# Plasmodium falciparum PF3D7_1456500 SCD domain-containing protein

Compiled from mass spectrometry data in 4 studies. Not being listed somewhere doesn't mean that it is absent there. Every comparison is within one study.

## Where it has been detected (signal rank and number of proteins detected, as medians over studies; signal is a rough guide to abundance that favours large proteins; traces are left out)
* stage V gametocytes | #1000 of 2300 (1 study)
* gametocytes | #1600 of 4300 (1 study)
* asexual blood stage (Plasmodium falciparum with Homo sapiens) | #1900 of 5900 (1 study)
* cultured cells | #1700 of 3800 (2 studies, 1600 to 1800)

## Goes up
* DPL deletion vs wild type, day 9 — Plasmodium falciparum IGP2 gametocytes in cultured human red blood cells — 1.6-fold (n=4)

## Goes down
* GID1 knockout vs wild type — Plasmodium falciparum parasites in cultured human red blood cells, whole cell lysate — 1.6-fold (n=5)
* GID2 knockout vs wild type — Plasmodium falciparum parasites in cultured human red blood cells, whole cell lysate — 2.4-fold (n=5)